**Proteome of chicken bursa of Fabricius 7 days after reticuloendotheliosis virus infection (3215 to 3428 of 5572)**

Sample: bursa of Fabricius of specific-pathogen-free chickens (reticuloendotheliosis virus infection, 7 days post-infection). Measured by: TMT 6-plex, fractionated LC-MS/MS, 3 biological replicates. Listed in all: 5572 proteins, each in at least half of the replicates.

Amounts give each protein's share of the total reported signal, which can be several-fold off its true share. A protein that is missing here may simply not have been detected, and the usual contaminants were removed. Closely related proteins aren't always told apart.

| Rank | Gene | Description | Abundance (ppm) | Detected in |
| --- | --- | --- | --- | --- |
| 3215 | SNX5 | Sorting nexin | 60 | 3/3 |
| 3216 | MGAT5 | Alpha-1,6-mannosylglycoprotein 6-beta-N-acetylglucosaminyltransferase | 60 | 3/3 |
| 3217 | ATOX1 | HMA domain-containing protein | 60 | 3/3 |
| 3218 | IAH1 | SGNH_hydro domain-containing protein | 60 | 3/3 |
| 3219 | HEBP1 | Heme-binding protein 1 | 60 | 3/3 |
| 3220 | KMT2C | Lysine methyltransferase 2C | 60 | 3/3 |
| 3221 | URI1 | URI1 prefoldin like chaperone | 60 | 3/3 |
| 3222 | ARL8A | ADP-ribosylation factor-like protein 8A | 60 | 3/3 |
| 3223 | STAG1 | SCD domain-containing protein | 60 | 3/3 |
| 3224 | MPC2 | Mitochondrial pyruvate carrier | 60 | 3/3 |
| 3225 | MVD | Mevalonate diphosphate decarboxylase | 60 | 3/3 |
| 3226 | CNNM4 | Cyclin and CBS domain divalent metal cation transport mediator 4 | 60 | 3/3 |
| 3227 | SDR16C5 | Short chain dehydrogenase/reductase family 16C member 5(predicted) | 60 | 3/3 |
| 3228 | FAU | 40S ribosomal protein S30 | 60 | 3/3 |
| 3229 | RPTOR | Regulatory associated protein of MTOR complex 1 | 60 | 3/3 |
| 3230 | MNAT1 | CDK-activating kinase assembly factor MAT1 | 60 | 3/3 |
| 3231 | DECR2 | 2,4-dienoyl-CoA reductase 2 | 60 | 3/3 |
| 3232 | PEF1 | Penta-EF-hand domain containing 1 | 60 | 3/3 |
| 3233 | TBCK | TBC domain-containing protein kinase-like protein | 59 | 3/3 |
| 3234 | INO80 | INO80 complex ATPase subunit(predicted) | 59 | 3/3 |
| 3235 | POT1 | Protection of telomeres protein 1 | 59 | 2/3 |
| 3236 | FAM120B | Family with sequence similarity 120B | 59 | 3/3 |
| 3237 | TF | Ovotransferrin | 59 | 3/3 |
| 3238 | MFF | Mitochondrial fission factor | 59 | 3/3 |
| 3239 | NFIC | Nuclear factor 1 C-type | 59 | 3/3 |
| 3240 | LOC101750560 | Non-specific serine/threonine protein kinase | 59 | 3/3 |
| 3241 | PLEKHA6 | Pleckstrin homology domain containing A6 | 59 | 3/3 |
| 3242 | GRIPAP1 | GRIP1-associated protein 1-like(predicted) | 59 | 3/3 |
| 3243 | ABHD6 | Abhydrolase domain containing 6 | 59 | 3/3 |
| 3244 | MIB1 | Mindbomb E3 ubiquitin protein ligase 1 | 59 | 3/3 |
| 3245 | COPZ1 | Coatomer subunit zeta | 59 | 3/3 |
| 3246 | NDRG1 | N-myc downstream regulated 1 | 59 | 3/3 |
| 3247 | LOC776173 | ArfGAP with coiled-coil, ankyrin repeat and PH domains 1 | 59 | 3/3 |
| 3248 | TJP3 | Tight junction protein 3 | 59 | 3/3 |
| 3249 | TFEB | BHLH domain-containing protein | 59 | 3/3 |
| 3250 | A0A3Q2TW65 | FAM193_C domain-containing protein | 59 | 2/3 |
| 3251 | LGALS8 | Galectin | 59 | 3/3 |
| 3252 | LSM8 | U6 snRNA-associated Sm-like protein LSm8 | 59 | 3/3 |
| 3253 | ILRUN | Protein ILRUN | 59 | 3/3 |
| 3254 | SPI1 | ETS domain-containing protein | 59 | 3/3 |
| 3255 | CLNS1A | Chloride nucleotide-sensitive channel 1A | 59 | 3/3 |
| 3256 | BUB1B | BUB1 N-terminal domain-containing protein | 59 | 3/3 |
| 3257 | NAPA | NSF attachment protein alpha | 59 | 3/3 |
| 3258 | IGF2BP1 | Insulin-like growth factor 2 mRNA-binding protein 1 | 58 | 3/3 |
| 3259 | GEMIN6 | Gem nuclear organelle associated protein 6(predicted) | 58 | 3/3 |
| 3260 | F1NLA2 | Zinc finger and BTB domain containing 11 | 58 | 3/3 |
| 3261 | GLTSCR2 | NOP53 ribosome biogenesis factor | 58 | 3/3 |
| 3262 | TAF6L | TATA-box binding protein associated factor 6 like | 58 | 3/3 |
| 3263 | ABCF3 | ATP binding cassette subfamily F member 3 | 58 | 3/3 |
| 3264 | FGFR1OP | FGFR1 oncogene partner | 58 | 3/3 |
| 3265 | PSMF1 | Proteasome inhibitor subunit 1(predicted) | 58 | 3/3 |
| 3266 | SHROOM2 | Shroom family member 2 | 58 | 3/3 |
| 3267 | IRF3 | Interferon regulatory factor 3 | 58 | 3/3 |
| 3268 | MAP2K4 | Mitogen-activated protein kinase kinase 4 | 58 | 3/3 |
| 3269 | PICALM | Phosphatidylinositol binding clathrin assembly protein | 58 | 3/3 |
| 3270 | CYTH3 | Cytohesin 3 | 58 | 2/3 |
| 3271 | PDPR | Pyruvate dehydrogenase phosphatase regulatory subunit | 58 | 3/3 |
| 3272 | CDC42BPA | Non-specific serine/threonine protein kinase | 58 | 3/3 |
| 3273 | SNAP29 | t-SNARE coiled-coil homology domain-containing protein | 58 | 3/3 |
| 3274 | LOC770612 | Interferon-inducible transmembrane protein 3(predicted) | 58 | 3/3 |
| 3275 | CDK9 | Cyclin-dependent kinase 9 | 58 | 3/3 |
| 3276 | R3HDM2 | R3H domain-containing protein 2(predicted) | 58 | 3/3 |
| 3277 | NCOA1 | Nuclear receptor coactivator | 58 | 3/3 |
| 3278 | ZEB1 | Zinc finger E-box-binding homeobox 1 | 58 | 3/3 |
| 3279 | CD1.2 | CD1.2 antigen | 58 | 2/3 |
| 3280 | SRC | Proto-oncogene tyrosine-protein kinase Src | 58 | 3/3 |
| 3281 | CARHSP1 | Calcium regulated heat stable protein 1 | 58 | 3/3 |
| 3282 | PRKCI | Protein kinase C | 57 | 3/3 |
| 3283 | SFSWAP | Splicing factor SWAP | 57 | 3/3 |
| 3284 | ERI3 | ERI1 exoribonuclease family member 3 | 57 | 3/3 |
| 3285 | HMGI-C | High mobility group protein I-C | 57 | 3/3 |
| 3286 | RALGAPB | Rap-GAP domain-containing protein | 57 | 3/3 |
| 3287 | CAMKK2 | Protein kinase domain-containing protein | 57 | 3/3 |
| 3288 | MXRA8 | Matrix remodeling-associated protein 8 | 57 | 3/3 |
| 3289 | A0A1D5PME9 | Leucine rich repeat containing 15 | 57 | 3/3 |
| 3290 | TBCA | Tubulin-specific chaperone A | 57 | 3/3 |
| 3291 | NAPRT | Nicotinate phosphoribosyltransferase | 57 | 3/3 |
| 3292 | LARP4 | HTH La-type RNA-binding domain-containing protein | 57 | 3/3 |
| 3293 | XRCC5 | X-ray repair cross complementing 5 | 57 | 3/3 |
| 3294 | PARP12 | Poly(ADP-ribose) polymerase family member 12 | 57 | 3/3 |
| 3295 | MIS18A | MIS18 kinetochore protein A | 57 | 3/3 |
| 3296 | HERC1 | HECT and RLD domain containing E3 ubiquitin protein ligase family member 1 | 57 | 3/3 |
| 3297 | SPECC1 | Sperm antigen with calponin homology and coiled-coil domains 1(predicted) | 57 | 3/3 |
| 3298 | AP3S1 | Clat_adaptor_s domain-containing protein | 57 | 3/3 |
| 3299 | HYI | AP_endonuc_2 domain-containing protein | 57 | 3/3 |
| 3300 | SHCBP1 | SHC binding and spindle associated 1 | 57 | 3/3 |
| 3301 | TMF1 | TATA element modulatory factor 1 | 57 | 3/3 |
| 3302 | RPL35 | Large ribosomal subunit protein uL29 | 57 | 3/3 |
| 3303 | DCK2 | Deoxycytidine kinase 2 | 57 | 3/3 |
| 3304 | SYAP1 | BSD domain-containing protein | 57 | 3/3 |
| 3305 | C3H8ORF80 | Nuclear GTPase SLIP-GC (Fragment)(predicted) | 57 | 3/3 |
| 3306 | ANP32B | Acidic leucine-rich nuclear phosphoprotein 32 family member B | 56 | 3/3 |
| 3307 | ZNF706 | Zinc finger protein 706 | 56 | 3/3 |
| 3308 | DMA | MHC class II M alpha chain | 56 | 3/3 |
| 3309 | EBF1 | IPT/TIG domain-containing protein | 56 | 3/3 |
| 3310 | PAPD5 | Terminal nucleotidyltransferase 4B | 56 | 3/3 |
| 3311 | HERPUD2 | HERPUD family member 2 | 56 | 3/3 |
| 3312 | COPS3 | COP9 signalosome complex subunit 3 | 56 | 3/3 |
| 3313 | LOC420368 | AIG1-type G domain-containing protein | 56 | 3/3 |
| 3314 | SDHC | Succinate dehydrogenase complex subunit C | 56 | 3/3 |
| 3315 | PBX1 | Homeobox domain-containing protein | 56 | 3/3 |
| 3316 | ZNF516 | Zinc finger protein 516 | 56 | 3/3 |
| 3317 | A0A3Q2U3S6 | Protoporphyrinogen oxidase | 56 | 3/3 |
| 3318 | SMAD3 | Mothers against decapentaplegic homolog 3 | 56 | 3/3 |
| 3319 | ALG9 | Mannosyltransferase | 56 | 3/3 |
| 3320 | MED18 | Mediator of RNA polymerase II transcription subunit 18 | 56 | 3/3 |
| 3321 | ERLIN1 | PHB domain-containing protein | 56 | 3/3 |
| 3322 | GBA2 | Non-lysosomal glucosylceramidase | 56 | 3/3 |
| 3323 | MIS18BP1 | SANT domain-containing protein | 56 | 3/3 |
| 3324 | ELOF1 | Transcription elongation factor 1 homolog | 56 | 3/3 |
| 3325 | ANKS1A | Ankyrin repeat and sterile alpha motif domain containing 1A | 56 | 3/3 |
| 3326 | SASH1 | SAM and SH3 domain containing 1 | 56 | 3/3 |
| 3327 | PPM1F | Protein phosphatase, Mg2+/Mn2+ dependent 1F | 56 | 3/3 |
| 3328 | MBD3 | MBD domain-containing protein | 56 | 3/3 |
| 3329 | DNAJC6 | J domain-containing protein | 56 | 2/3 |
| 3330 | UNC45A | Unc-45 myosin chaperone A | 56 | 3/3 |
| 3331 | SMAP2 | Stromal membrane-associated protein 2 | 56 | 3/3 |
| 3332 | MEF2A | Myocyte-specific enhancer factor 2A | 56 | 3/3 |
| 3333 | TMEM165 | GDT1 family protein | 56 | 3/3 |
| 3334 | NME3 | Nucleoside diphosphate kinase | 56 | 3/3 |
| 3335 | MOB2 | MOB kinase activator 2 | 55 | 3/3 |
| 3336 | METTL16 | RNA N(6)-adenosine-methyltransferase METTL16 | 55 | 3/3 |
| 3337 | ENTPD8 | Ectonucleoside triphosphate diphosphohydrolase 8 | 55 | 3/3 |
| 3338 | A0A1D5PSD3 | Phosphodiesterase 4D interacting protein(predicted) | 55 | 3/3 |
| 3339 | ARFIP2 | ADP ribosylation factor interacting protein 2 | 55 | 3/3 |
| 3340 | AVL9 | AVL9 cell migration associated | 55 | 3/3 |
| 3341 | LSM14B | LSM family member 14B | 55 | 3/3 |
| 3342 | SMG7 | SMG7 nonsense mediated mRNA decay factor | 55 | 3/3 |
| 3343 | E1C0J8 | Ess-2 splicing factor homolog | 55 | 3/3 |
| 3344 | A0A1D5NXZ5 | 4_1_CTD domain-containing protein | 55 | 3/3 |
| 3345 | GGH | Folate gamma-glutamyl hydrolase | 55 | 3/3 |
| 3346 | VPS41 | Vacuolar protein sorting-associated protein 41 homolog | 55 | 3/3 |
| 3347 | RASA2 | RAS p21 protein activator 2(predicted) | 55 | 3/3 |
| 3348 | TBC1D1 | TBC1 domain family member 1(predicted) | 55 | 3/3 |
| 3349 | MECR | Mitochondrial trans-2-enoyl-CoA reductase | 55 | 3/3 |
| 3350 | A0A3Q2U8K0 | Alpha-2-macroglobulin-like protein 1(predicted) | 55 | 3/3 |
| 3351 | PEX16 | Peroxisomal membrane protein PEX16 | 55 | 3/3 |
| 3352 | RNASEH1 | Ribonuclease H1 | 55 | 3/3 |
| 3353 | A0A3Q2UPU0 | Protein kinase domain-containing protein(predicted) | 55 | 3/3 |
| 3354 | INPP4A | Inositol polyphosphate-4-phosphatase type I A | 55 | 3/3 |
| 3355 | RAB12 | RAB12, member RAS oncogene family | 55 | 3/3 |
| 3356 | FAM98B | Family with sequence similarity 98 member B | 54 | 3/3 |
| 3357 | SURF2 | Surf2(predicted) | 54 | 3/3 |
| 3358 | RETSAT | Retinol saturase(predicted) | 54 | 3/3 |
| 3359 | IRF2 | Interferon regulatory factor 2 | 54 | 3/3 |
| 3360 | VAMP7 | Vesicle-associated membrane protein 7 | 54 | 3/3 |
| 3361 | BCAS1 | Breast carcinoma amplified sequence 1 | 54 | 3/3 |
| 3362 | COL4A3BP | Ceramide transporter 1 | 54 | 3/3 |
| 3363 | AP1AR | Adaptor related protein complex 1 associated regulatory protein | 54 | 3/3 |
| 3364 | CHD1L | Chromodomain helicase DNA binding protein 1 like | 54 | 3/3 |
| 3365 | C5H14orf166 | RNA transcription, translation and transport factor(predicted) | 54 | 3/3 |
| 3366 | SLC12A7 | Solute carrier family 12 member 7(predicted) | 54 | 3/3 |
| 3367 | APOA1BP | NAD(P)H-hydrate epimerase | 54 | 3/3 |
| 3368 | GMFB | Glia maturation factor | 54 | 3/3 |
| 3369 | SARAF | Store-operated calcium entry associated regulatory factor(predicted) | 54 | 3/3 |
| 3370 | MARF1 | Meiosis regulator and mRNA stability factor 1 | 54 | 3/3 |
| 3371 | R3HCC1L | R3H domain and coiled-coil containing 1 like | 54 | 3/3 |
| 3372 | CPNE8 | Copine 8(predicted) | 54 | 3/3 |
| 3373 | FAF2 | Fas associated factor family member 2 | 54 | 3/3 |
| 3374 | GLE1 | GLE1 RNA export mediator | 54 | 3/3 |
| 3375 | RAB21 | RAB21, member RAS oncogene family | 54 | 3/3 |
| 3376 | CDK19 | Cyclin dependent kinase 19 | 54 | 3/3 |
| 3377 | NUMB | Protein numb homolog | 54 | 3/3 |
| 3378 | NRP2 | Neuropilin | 54 | 3/3 |
| 3379 | RNF185 | E3 ubiquitin-protein ligase RNF185 | 54 | 3/3 |
| 3380 | DENND5B | DENN domain containing 5B | 54 | 3/3 |
| 3381 | NOB1 | RNA-binding protein NOB1 | 54 | 3/3 |
| 3382 | LOC107056305 | DNA-directed RNA polymerase II subunit RPB1 (Fragment)(predicted) | 54 | 3/3 |
| 3383 | ZNF512B | Putative zinc finger transcription factor(predicted) | 54 | 3/3 |
| 3384 | P04210 | Ig lambda chain V-1 region | 53 | 3/3 |
| 3385 | CYTH4 | Cytohesin 4(predicted) | 53 | 3/3 |
| 3386 | IL4I1 | Amine oxidase | 53 | 3/3 |
| 3387 | ATP2C1 | Calcium-transporting ATPase | 53 | 3/3 |
| 3388 | CRIPT | Cysteine-rich PDZ-binding protein | 53 | 3/3 |
| 3389 | CNOT7 | CCR4-NOT transcription complex subunit 7 | 53 | 3/3 |
| 3390 | DAPK1 | Death associated protein kinase 1(predicted) | 53 | 3/3 |
| 3391 | SAR1B | Secretion associated Ras related GTPase 1B(predicted) | 53 | 3/3 |
| 3392 | LDB1 | LIM domain-binding protein 1 | 53 | 3/3 |
| 3393 | KANSL1 | KAT8 regulatory NSL complex subunit 1 | 53 | 3/3 |
| 3394 | SMAD5 | Mothers against decapentaplegic homolog 5 | 53 | 3/3 |
| 3395 | RBP4 | Retinol-binding protein 4 | 53 | 3/3 |
| 3396 | A0A3Q3AC89 | Peptidase_M22 domain-containing protein | 53 | 3/3 |
| 3397 | MGAT2 | Mannosyl (alpha-1,6-)-glycoprotein beta-1,2-N-acetylglucosaminyltransferase | 53 | 3/3 |
| 3398 | PPME1 | Protein phosphatase methylesterase 1 | 53 | 3/3 |
| 3399 | ZMAT2 | U1-type domain-containing protein | 53 | 3/3 |
| 3400 | SPG20 | Spartin | 53 | 3/3 |
| 3401 | PGRMC2 | Cytochrome b5 heme-binding domain-containing protein | 53 | 3/3 |
| 3402 | ENO3 | Beta-enolase | 53 | 3/3 |
| 3403 | TRIP4 | Thyroid hormone receptor interactor 4 | 53 | 3/3 |
| 3404 | TAPT1 | Transmembrane anterior posterior transformation protein 1 homolog | 53 | 3/3 |
| 3405 | MIB2 | E3 ubiquitin-protein ligase MIB2 | 53 | 3/3 |
| 3406 | SERPINF1 | SERPIN domain-containing protein | 53 | 3/3 |
| 3407 | TRAFD1 | TRAF-type zinc finger domain containing 1(predicted) | 53 | 3/3 |
| 3408 | LAMTOR3 | Ragulator complex protein LAMTOR3 | 53 | 3/3 |
| 3409 | AARSD1 | AA_TRNA_LIGASE_II_ALA domain-containing protein | 53 | 3/3 |
| 3410 | KIF23 | Kinesin-like protein | 52 | 3/3 |
| 3411 | EIF4E2 | Eukaryotic translation initiation factor 4E family member 2 | 52 | 3/3 |
| 3412 | RICTOR | RPTOR independent companion of MTOR complex 2 | 52 | 3/3 |
| 3413 | YPEL5 | Protein yippee-like | 52 | 3/3 |
| 3414 | FOLH1 | Folate hydrolase 1 | 52 | 3/3 |
| 3415 | NFRKB | NFRKB_winged domain-containing protein | 52 | 3/3 |
| 3416 | HSPA12A | Heat shock protein family A (Hsp70) member 12A | 52 | 3/3 |
| 3417 | PHF14 | PHD finger protein 14(predicted) | 52 | 2/3 |
| 3418 | NAF1 | Nuclear assembly factor 1 ribonucleoprotein | 52 | 3/3 |
| 3419 | SIRT1 | Deacetylase sirtuin-type domain-containing protein | 52 | 3/3 |
| 3420 | MPHOSPH8 | M-phase phosphoprotein 8 (Fragment)(predicted) | 52 | 3/3 |
| 3421 | SMPDL3A | Acid sphingomyelinase-like phosphodiesterase | 52 | 3/3 |
| 3422 | RNF141 | RING finger protein 141 | 52 | 2/3 |
| 3423 | CDC42EP4 | CDC42 effector protein 4 | 52 | 3/3 |
| 3424 | NUDT15 | Nudix hydrolase 15 | 52 | 3/3 |
| 3425 | PLBD1 | Phospholipase B-like | 52 | 3/3 |
| 3426 | A0A1D5PVL8 | UPF0488 protein C8orf33 homolog, transcript variant X1 (Fragment)(predicted) | 52 | 3/3 |
| 3427 | FNDC3A | Fibronectin type-III domain-containing protein 3a | 52 | 3/3 |
| 3428 | CYP51A1 | Lanosterol 14alpha-demethylase (Fragment)(predicted) | 52 | 3/3 |